PE P-18:0_17:0

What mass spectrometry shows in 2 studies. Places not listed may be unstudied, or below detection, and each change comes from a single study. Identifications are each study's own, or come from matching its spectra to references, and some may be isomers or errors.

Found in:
  Angus cells (Canis lupus familiaris)	1 study
  Bliley cells (Canis lupus familiaris)	1 study
  C2 cells (Canis lupus familiaris)	1 study
  CMT27 cells (Canis lupus familiaris)	1 study
  CTAC cells (Canis lupus familiaris)	1 study
  D17 cells (Canis lupus familiaris)	1 study
  Den-HSA cells (Canis lupus familiaris)	1 study
  Jones cells (Canis lupus familiaris)	1 study
  Kinsey cells (Canis lupus familiaris)	1 study
  OS24 cells (Canis lupus familiaris)	1 study
  OSA8 cells (Canis lupus familiaris)	1 study
  Tyler1 cells (Canis lupus familiaris)	1 study
  whole body (Haemonchus contortus)	1 study